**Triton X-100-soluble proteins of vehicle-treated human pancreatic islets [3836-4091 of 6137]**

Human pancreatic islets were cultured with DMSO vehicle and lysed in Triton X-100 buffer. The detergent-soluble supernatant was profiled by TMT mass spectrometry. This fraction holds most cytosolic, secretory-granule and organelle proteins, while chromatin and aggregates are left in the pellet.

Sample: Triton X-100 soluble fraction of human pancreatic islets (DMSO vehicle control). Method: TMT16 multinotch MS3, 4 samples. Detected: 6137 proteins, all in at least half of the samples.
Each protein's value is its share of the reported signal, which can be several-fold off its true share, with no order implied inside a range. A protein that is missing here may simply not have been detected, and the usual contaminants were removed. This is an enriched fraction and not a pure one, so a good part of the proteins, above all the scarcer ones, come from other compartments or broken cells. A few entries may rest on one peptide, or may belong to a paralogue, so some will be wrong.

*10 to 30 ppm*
gene	protein_id	name	usual_location
ABCA3	Q99758	Phospholipid-transporting ATPase ABCA3	endosome and multivesicular body membrane
ABHD6	Q9BV23	Monoacylglycerol lipase ABHD6	late endosome membrane and lysosome
ADCYAP1	P18509	Pituitary adenylate cyclase-activating polypeptide	secreted
ADNP	Q9H2P0	Activity-dependent neuroprotector homeobox protein	nucleus and chromosome
ADPGK	Q9BRR6	ADP-dependent glucokinase	secreted
AGO3	Q9H9G7	Protein argonaute-3	cytoplasm and p-body
AKTIP	Q9H8T0	AKT-interacting protein	cytoplasm and cell membrane
ALG1	Q9BT22	Chitobiosyldiphosphodolichol beta-mannosyltransferase	endoplasmic reticulum
ANKRD28	O15084	Serine/threonine-protein phosphatase 6 regulatory ankyrin repeat subunit A	nucleus and nucleoplasm
ARHGEF1	Q92888	Rho guanine nucleotide exchange factor 1	cytoplasm and membrane
ARID1A	O14497	AT-rich interactive domain-containing protein 1A	nucleus
ATAT1	Q5SQI0	Alpha-tubulin N-acetyltransferase 1	cytoplasm and membrane
ATG4B	Q9Y4P1	Cysteine protease ATG4B	cytoplasm and cytosol
ATRN	O75882	Attractin	cell membrane and secreted
ATRX	P46100	Transcriptional regulator ATRX	nucleus and chromosome
AUP1	Q9Y679	Lipid droplet-regulating VLDL assembly factor AUP1	endoplasmic reticulum and lipid droplet
B4GALT4	O60513	Beta-1,4-galactosyltransferase 4	Golgi and secreted
BABAM1	Q9NWV8	BRISC and BRCA1-A complex member 1	cytoplasm and nucleus
BAIAP2	Q9UQB8	BAR/IMD domain-containing adapter protein 2	cytoplasm and membrane
BCL7A	Q4VC05	B-cell CLL/lymphoma 7 protein family member A	
BET1	O15155	BET1 homolog	endoplasmic reticulum and Golgi
BET1L	Q9NYM9	BET1-like protein	Golgi
BOLA3	Q53S33	BolA-like protein 3	mitochondrion
BSPRY	Q5W0U4	B box and SPRY domain-containing protein	cytoplasm and membrane
C11orf96	Q7Z7L8	Uncharacterized protein C11orf96	cytoplasm
C2orf49	Q9BVC5	Ashwin	nucleus
CALCOCO2	Q13137	Calcium-binding and coiled-coil domain-containing protein 2	cytoplasm and perinuclear region
CAMSAP1	Q5T5Y3	Calmodulin-regulated spectrin-associated protein 1	cytoplasm and cytoskeleton
CARMIL2	Q6F5E8	Capping protein, Arp2/3 and myosin-I linker protein 2	cytoplasm and cytoskeleton
CDC42EP4	Q9H3Q1	Cdc42 effector protein 4	endomembrane system and cytoplasm
CFI	P05156	Complement factor I	secreted and extracellular space
CHLSN	Q9BRJ6	Protein cholesin	secreted
CIAO1	O76071	Probable cytosolic iron-sulfur protein assembly protein CIAO1	cytoplasm
CISD3	P0C7P0	CDGSH iron-sulfur domain-containing protein 3, mitochondrial	mitochondrion
CLCN7	P51798	H(+)/Cl(-) exchange transporter 7	lysosome
CMC4	P56277	Cx9C motif-containing protein 4	mitochondrion
CNNM3	Q8NE01	Metal transporter CNNM3	cell membrane
CNOT10	Q9H9A5	CCR4-NOT transcription complex subunit 10	cytoplasm and nucleus
CTBP2	P56545	C-terminal-binding protein 2	nucleus and synapse
CTTNBP2NL	Q9P2B4	CTTNBP2 N-terminal-like protein	cell projection and lamellipodium
CWF19L1	Q69YN2	CWF19-like protein 1	
CYLD	Q9NQC7	Ubiquitin carboxyl-terminal hydrolase CYLD	cytoplasm and perinuclear region
CYP20A1	Q6UW02	Cytochrome P450 20A1	membrane
CYP2U1	Q7Z449	Cytochrome P450 2U1	endoplasmic reticulum and microsome membrane
DCAF11	Q8TEB1	DDB1- and CUL4-associated factor 11	
DCAF5	Q96JK2	DDB1- and CUL4-associated factor 5	
DCTPP1	Q9H773	dCTP pyrophosphatase 1	mitochondrion and nucleus
DDX21	Q9NR30	Nucleolar RNA helicase 2	nucleus and nucleolus
DDX39A	O00148	ATP-dependent RNA helicase DDX39A	nucleus and cytoplasm
DENND4C	Q5VZ89	DENN domain-containing protein 4C	cytoplasmic vesicle membrane and cell membrane
DENND5B	Q6ZUT9	DENN domain-containing protein 5B	membrane
DHRS11	Q6UWP2	Dehydrogenase/reductase SDR family member 11	secreted
DHX38	Q92620	Pre-mRNA-splicing factor ATP-dependent RNA helicase PRP16	nucleus
DOCK1	Q14185	Dedicator of cytokinesis protein 1	cytoplasm and membrane
DOP1B	Q9Y3R5	Protein DOP1B	early endosome membrane and Golgi
DTNA	Q9Y4J8	Dystrobrevin alpha	cytoplasm and synapse
EIF4EBP2	Q13542	Eukaryotic translation initiation factor 4E-binding protein 2	cytoplasm and nucleus
ELOVL1	Q9BW60	Very long chain fatty acid elongase 1	endoplasmic reticulum
EML1	O00423	Echinoderm microtubule-associated protein-like 1	cytoplasm and perinuclear region
ENOSF1	Q7L5Y1	Mitochondrial enolase superfamily member 1	mitochondrion
ENTPD3	O75355	Ectonucleoside triphosphate diphosphohydrolase 3	cell membrane
EPN2	O95208	Epsin-2	cytoplasm and cytoplasmic vesicle
EXOSC7	Q15024	Exosome complex component RRP42	nucleus and nucleolus
FAAH	O00519	Fatty-acid amide hydrolase 1	endomembrane system and cytoplasm
FBXO7	Q9Y3I1	F-box only protein 7	cytoplasm and nucleus
FGGY	Q96C11	FGGY carbohydrate kinase domain-containing protein	
GAS2	O43903	Growth arrest-specific protein 2	cytoplasm and cytoskeleton
GATAD2B	Q8WXI9	Transcriptional repressor p66-beta	nucleus and chromosome
GATC	O43716	Glutamyl-tRNA(Gln) amidotransferase subunit C, mitochondrial	mitochondrion
GDPD1	Q8N9F7	Lysophospholipase D GDPD1	cytoplasm and membrane
GGCX	P38435	Vitamin K-dependent gamma-carboxylase	endoplasmic reticulum
GID8	Q9NWU2	Glucose-induced degradation protein 8 homolog	cytoplasm and nucleus
GMPR	P36959	GMP reductase 1	
GPAA1	O43292	GPI-anchor transamidase component GPAA1	endoplasmic reticulum
GPKOW	Q92917	G-patch domain and KOW motifs-containing protein	nucleus
GSDMD	P57764	Gasdermin-D	cytoplasm and cytosol
GTF2A1	P52655	Transcription initiation factor IIA subunit 1	nucleus
HAX1	O00165	HCLS1-associated protein X-1	mitochondrion and endoplasmic reticulum
HDAC5	Q9UQL6	Histone deacetylase 5	nucleus and cytoplasm
HECTD1	Q9ULT8	E3 ubiquitin-protein ligase HECTD1	
HMGCS1	Q01581	Hydroxymethylglutaryl-CoA synthase, cytoplasmic	cytoplasm
HS2ST1	Q7LGA3	Heparan sulfate 2-O-sulfotransferase 1	Golgi
HSCB	Q8IWL3	Iron-sulfur cluster co-chaperone protein HscB	cytoplasm and mitochondrion
HSD17B2	P37059	17-beta-hydroxysteroid dehydrogenase type 2	endoplasmic reticulum
HSP90AA4P	Q58FG1	Putative heat shock protein HSP 90-alpha A4	cytoplasm
HSPA12A	O43301	Heat shock 70 kDa protein 12A	cytoplasm and nucleus
HSPA14	Q0VDF9	Heat shock 70 kDa protein 14	cytoplasm and cytosol
IBA57	Q5T440	Iron-sulfur cluster assembly factor IBA57, mitochondrial	mitochondrion
IDS	P22304	Iduronate 2-sulfatase	lysosome
INPP4A	Q96PE3	Inositol polyphosphate-4-phosphatase type I A	early endosome membrane and recycling endosome membrane
INPPL1	O15357	Phosphatidylinositol 3,4,5-trisphosphate 5-phosphatase 2	cytoplasm and cytosol
IRF2BP1	Q8IU81	Interferon regulatory factor 2-binding protein 1	nucleus
IRF6	O14896	Interferon regulatory factor 6	nucleus and cytoplasm
ITGA6	P23229	Integrin alpha-6	cell membrane
ITSN1	Q15811	Intersectin-1	endomembrane system and synapse
ITSN2	Q9NZM3	Intersectin-2	cytoplasm
JPT1	Q9UK76	Jupiter microtubule associated homolog 1	nucleus and cytoplasm
KCMF1	Q9P0J7	E3 ubiquitin-protein ligase KCMF1	cytoplasm and late endosome
KHDRBS3	O75525	KH domain-containing, RNA-binding, signal transduction-associated protein 3	nucleus
KIF13A	Q9H1H9	Kinesin-like protein KIF13A	cytoplasm and cytoskeleton
KIFAP3	Q92845	Kinesin-associated protein 3	
LAMC1	P11047	Laminin subunit gamma-1	secreted and extracellular space
LAMTOR4	Q0VGL1	Ragulator complex protein LAMTOR4	lysosome
LRATD2	Q96KN1	Protein LRATD2	
LRP11	Q86VZ4	Low-density lipoprotein receptor-related protein 11	membrane
LRRC41	Q15345	Leucine-rich repeat-containing protein 41	
MAD1L1	Q9Y6D9	Mitotic spindle assembly checkpoint protein MAD1	nucleus and chromosome
MAP7D1	Q3KQU3	MAP7 domain-containing protein 1	cytoplasm and cytoskeleton
MAST4	O15021	Microtubule-associated serine/threonine-protein kinase 4	cytoplasm
MBNL2	Q5VZF2	Muscleblind-like protein 2	nucleus and cytoplasm
MCFD2	Q8NI22	Multiple coagulation factor deficiency protein 2	endoplasmic reticulum and Golgi
MEIS3P1	A6NDR6	Putative homeobox protein Meis3-like 1	nucleus
METTL14	Q9HCE5	N(6)-adenosine-methyltransferase non-catalytic subunit METTL14	nucleus
MIEN1	Q9BRT3	Migration and invasion enhancer 1	cytoplasm and cytosol
MIOS	Q9NXC5	GATOR2 complex protein MIOS	lysosome
MLX	Q9UH92	Max-like protein X	cytoplasm and nucleus
MMGT1	Q8N4V1	ER membrane protein complex subunit 5	endoplasmic reticulum and Golgi
MOCS3	O95396	Adenylyltransferase and sulfurtransferase MOCS3	cytoplasm and cytosol
MPC2	O95563	Mitochondrial pyruvate carrier 2	mitochondrion
MRC2	Q9UBG0	C-type mannose receptor 2	membrane
MRM3	Q9HC36	rRNA methyltransferase 3, mitochondrial	mitochondrion
MRPL33	O75394	Large ribosomal subunit protein bL33m	mitochondrion
MRPS17	Q9Y2R5	Small ribosomal subunit protein uS17m	mitochondrion
MTCL3	Q5TF21	Microtubule cross-linking factor 3	membrane
MTIF3	Q9H2K0	Translation initiation factor IF-3, mitochondrial	mitochondrion
MTMR12	Q9C0I1	Myotubularin-related protein 12	cytoplasm and sarcoplasmic reticulum
MTMR6	Q9Y217	Phosphatidylinositol-3,5-bisphosphate 3-phosphatase MTMR6	cytoplasm and endoplasmic reticulum
MTSS2	Q765P7	Protein MTSS 2	cytoplasm and cell projection
MVB12A	Q96EY5	Multivesicular body subunit 12A	cytoplasm and nucleus
NADSYN1	Q6IA69	Glutamine-dependent NAD(+) synthetase	
NCDN	Q9UBB6	Neurochondrin	cytoplasm and cytosol
NDUFC1	O43677	NADH dehydrogenase [ubiquinone] 1 subunit C1, mitochondrial	mitochondrion
NECAB2	Q7Z6G3	N-terminal EF-hand calcium-binding protein 2	cytoplasm and cell projection
NHERF2	Q15599	Na(+)/H(+) exchange regulatory cofactor NHE-RF2	endomembrane system and nucleus
NHP2	Q9NX24	H/ACA ribonucleoprotein complex subunit 2	nucleus and nucleolus
NLRX1	Q86UT6	NLR family member X1	mitochondrion
NMI	Q13287	N-myc-interactor	cytoplasm and nucleus
NSRP1	Q9H0G5	Nuclear speckle splicing regulatory protein 1	nucleus
NUB1	Q9Y5A7	NEDD8 ultimate buster 1	nucleus
PAFAH2	Q99487	Platelet-activating factor acetylhydrolase 2, cytoplasmic	cytoplasm and membrane
PALM	O75781	Paralemmin-1	cell membrane and cell projection
PARL	Q9H300	Presenilin-associated rhomboid-like protein, mitochondrial	mitochondrion and nucleus
PAX6	P26367	Paired box protein Pax-6	nucleus
PCBD2	Q9H0N5	Pterin-4-alpha-carbinolamine dehydratase 2	
PDRG1	Q9NUG6	p53 and DNA damage-regulated protein 1	cytoplasm
PEG10	Q86TG7	Retrotransposon-derived protein PEG10	extracellular vesicle membrane and cytoplasm
PI4KA	P42356	Phosphatidylinositol 4-kinase alpha	cytoplasm and cell membrane
PIGU	Q9H490	GPI-anchor transamidase component PIGU	endoplasmic reticulum
PIK3AP1	Q6ZUJ8	Phosphoinositide 3-kinase adapter protein 1	cytoplasm and cell membrane
PIK3R2	O00459	Phosphatidylinositol 3-kinase regulatory subunit beta	
PIK3R4	Q99570	Phosphoinositide 3-kinase regulatory subunit 4	late endosome and cytoplasmic vesicle
PLCG1	P19174	1-phosphatidylinositol 4,5-bisphosphate phosphodiesterase gamma-1	cell projection and lamellipodium
PLEKHA6	Q9Y2H5	Pleckstrin homology domain-containing family A member 6	
PML	P29590	Protein PML	nucleus and nucleoplasm
PNKP	Q96T60	Bifunctional polynucleotide phosphatase/kinase	nucleus and chromosome
POLDIP3	Q9BY77	Polymerase delta-interacting protein 3	nucleus and cytoplasm
POLR2I	P36954	DNA-directed RNA polymerase II subunit RPB9	nucleus and nucleolus
POLR2M	P0CAP2	DNA-directed RNA polymerase II subunit GRINL1A	nucleus
PPAT	Q06203	Amidophosphoribosyltransferase	
PPIH	O43447	Peptidyl-prolyl cis-trans isomerase H	nucleus and cytoplasm
PRPF4	O43172	U4/U6 small nuclear ribonucleoprotein Prp4	nucleus
PRRC2B	Q5JSZ5	Protein PRRC2B	
PSME3IP1	Q9GZU8	PSME3-interacting protein	nucleus
PTEN	P60484	Phosphatidylinositol 3,4,5-trisphosphate 3-phosphatase and dual-specificity protein phosphatase PTEN	cytoplasm and nucleus
PYGO2	Q9BRQ0	Pygopus homolog 2	nucleus
QRICH1	Q2TAL8	Transcriptional regulator QRICH1	nucleus and cytoplasm
RAB11FIP5	Q9BXF6	Rab11 family-interacting protein 5	cytoplasm and recycling endosome membrane
RABGEF1	Q9UJ41	Rab5 GDP/GTP exchange factor	cytoplasm and early endosome
RASGRF1	Q13972	Ras-specific guanine nucleotide-releasing factor 1	
RAVER1	Q8IY67	Ribonucleoprotein PTB-binding 1	nucleus and cytoplasm
RBCK1	Q9BYM8	RanBP-type and C3HC4-type zinc finger-containing protein 1	
RELCH	Q9P260	RAB11-binding protein RELCH	recycling endosome and Golgi
RFC5	P40937	Replication factor C subunit 5	nucleus
RHOT2	Q8IXI1	Mitochondrial Rho GTPase 2	mitochondrion
RINT1	Q6NUQ1	RAD50-interacting protein 1	cytoplasm and endoplasmic reticulum
RLIG1	Q8N999	RNA ligase 1	
RNASEH2A	O75792	Ribonuclease H2 subunit A	nucleus
RPP30	P78346	Ribonuclease P protein subunit p30	nucleus and nucleolus
RPRD2	Q5VT52	Regulation of nuclear pre-mRNA domain-containing protein 2	
RTF1	Q92541	RNA polymerase-associated protein RTF1 homolog	nucleus and nucleoplasm
RTN4IP1	Q8WWV3	NAD(P)H oxidoreductase RTN4IP1, mitochondrial	mitochondrion
RYBP	Q8N488	RING1 and YY1-binding protein	nucleus and cytoplasm
SAFB2	Q14151	Scaffold attachment factor B2	cytoplasm and nucleus
SC5D	O75845	Lathosterol oxidase	endoplasmic reticulum
SEMG2	Q02383	Semenogelin-2	secreted
SERPINI1	Q99574	Neuroserpin	secreted and cytoplasmic vesicle
SH3KBP1	Q96B97	SH3 domain-containing kinase-binding protein 1	cytoplasm and cytoskeleton
SLC12A4	Q9UP95	Solute carrier family 12 member 4	cell membrane
SLC12A5	Q9H2X9	Solute carrier family 12 member 5	cell membrane and cell projection
SLC12A7	Q9Y666	Solute carrier family 12 member 7	cell membrane
SLC22A17	Q8WUG5	Solute carrier family 22 member 17	cell membrane and vacuole
SLC25A14	O95258	Brain mitochondrial carrier protein 1	mitochondrion
SLC27A3	Q5K4L6	Long-chain fatty acid transport protein 3	mitochondrion
SLC8A2	Q9UPR5	Sodium/calcium exchanger 2	cell membrane and basolateral cell membrane
SMAD2	Q15796	Mothers against decapentaplegic homolog 2	cytoplasm and nucleus
SMARCB1	Q12824	SWI/SNF-related matrix-associated actin-dependent regulator of chromatin subfamily B member 1	nucleus
SMARCD2	Q92925	SWI/SNF-related matrix-associated actin-dependent regulator of chromatin subfamily D member 2	nucleus
SMCHD1	A6NHR9	Structural maintenance of chromosomes flexible hinge domain-containing protein 1	chromosome
SMNDC1	O75940	Survival of motor neuron-related-splicing factor 30	nucleus and cajal body
SNAP91	O60641	Clathrin coat assembly protein AP180	cell membrane and membrane
SNX7	Q9UNH6	Sorting nexin-7	early endosome membrane
SPATA20	Q8TB22	Spermatogenesis-associated protein 20	secreted
SPINK1	P00995	Serine protease inhibitor Kazal-type 1	secreted
SREK1	Q8WXA9	Splicing regulatory glutamine/lysine-rich protein 1	nucleus
STAT2	P52630	Signal transducer and activator of transcription 2	cytoplasm and nucleus
STK26	Q9P289	Serine/threonine-protein kinase 26	cytoplasm and Golgi
SYBU	Q9NX95	Syntabulin	cytoplasm and cytoskeleton
SYNJ1	O43426	Synaptojanin-1	cytoplasm and perinuclear region
TANK	Q92844	TRAF family member-associated NF-kappa-B activator	cytoplasm
TAP2	Q03519	Antigen peptide transporter 2	endoplasmic reticulum
TAPBPL	Q9BX59	Tapasin-related protein	cell membrane and endoplasmic reticulum
TARS2	Q9BW92	Threonine--tRNA ligase, mitochondrial	mitochondrion
TBC1D8B	Q0IIM8	TBC1 domain family member 8B	cytoplasm and cytosol
TBCK	Q8TEA7	TBC domain-containing protein kinase-like protein	cytoplasm and cytoskeleton
TCF25	Q9BQ70	Ribosome quality control complex subunit TCF25	nucleus and cytoplasm
TECPR1	Q7Z6L1	Tectonin beta-propeller repeat-containing protein 1	cytoplasmic vesicle and autophagosome membrane
TESC	Q96BS2	Calcineurin B homologous protein 3	nucleus and cytoplasm
TEX264	Q9Y6I9	Testis-expressed protein 264	endoplasmic reticulum and cytoplasmic vesicle
TGFBRAP1	Q8WUH2	Transforming growth factor-beta receptor-associated protein 1	cytoplasm and early endosome
THEM4	Q5T1C6	Acyl-coenzyme A thioesterase THEM4	cell membrane and cell projection
TMA7	Q9Y2S6	Translation machinery-associated protein 7	
TMEM131	Q92545	Transmembrane protein 131	membrane
TMEM17	Q86X19	Transmembrane protein 17	cell projection and cilium membrane
TMEM181	Q9P2C4	Transmembrane protein 181	membrane
TNRC6B	Q9UPQ9	Trinucleotide repeat-containing gene 6B protein	cytoplasm and p-body
TOR1B	O14657	Torsin-1B	endoplasmic reticulum and nucleus
TRABD	Q9H4I3	TraB domain-containing protein	
TRAPPC10	P48553	Trafficking protein particle complex subunit 10	Golgi
TRIM21	P19474	E3 ubiquitin-protein ligase TRIM21	cytoplasm and cytoplasmic vesicle
TRIM4	Q9C037	E3 ubiquitin-protein ligase TRIM4	cytoplasm
TRIM56	Q9BRZ2	E3 ubiquitin-protein ligase TRIM56	cytoplasm
TSPAN6	O43657	Tetraspanin-6	membrane
TSPAN8	P19075	Tetraspanin-8	cell membrane
TSR2	Q969E8	Pre-rRNA-processing protein TSR2 homolog	
TTC38	Q5R3I4	Tetratricopeptide repeat protein 38	
TTC9C	Q8N5M4	Tetratricopeptide repeat protein 9C	
TVP23C	Q96ET8	Golgi apparatus membrane protein TVP23 homolog C	membrane
TXN2	Q99757	Thioredoxin, mitochondrial	mitochondrion
TXNRD2	Q9NNW7	Thioredoxin reductase 2, mitochondrial	mitochondrion
UBE2Q1	Q7Z7E8	Ubiquitin-conjugating enzyme E2 Q1	nucleus and cell projection
UCK2	Q9BZX2	Uridine-cytidine kinase 2	
UCKL1	Q9NWZ5	Uridine-cytidine kinase-like 1	cytoplasm and nucleus
UQCC6	Q69YU5	Ubiquinol-cytochrome c reductase complex assembly factor 6	mitochondrion
WBP2	Q969T9	WW domain-binding protein 2	cytoplasm and nucleus
WDR5	P61964	WD repeat-containing protein 5	nucleus
WDR91	A4D1P6	WD repeat-containing protein 91	early endosome membrane and late endosome membrane
XAB2	Q9HCS7	Pre-mRNA-splicing factor SYF1	nucleus
XPO4	Q9C0E2	Exportin-4	cytoplasm and nucleus
YLPM1	P49750	YLP motif-containing protein 1	nucleus
YME1L1	Q96TA2	ATP-dependent zinc metalloprotease YME1L1	mitochondrion
ZC2HC1A	Q96GY0	Zinc finger C2HC domain-containing protein 1A	
ZC3HC1	Q86WB0	Zinc finger C3HC-type protein 1	nucleus
ZMIZ1	Q9ULJ6	Zinc finger MIZ domain-containing protein 1	nucleus and nucleoplasm
ZNF24	P17028	Zinc finger protein 24	nucleus
ZNF638	Q14966	Zinc finger protein 638	nucleus
ZSCAN18	Q8TBC5	Zinc finger and SCAN domain-containing protein 18	nucleus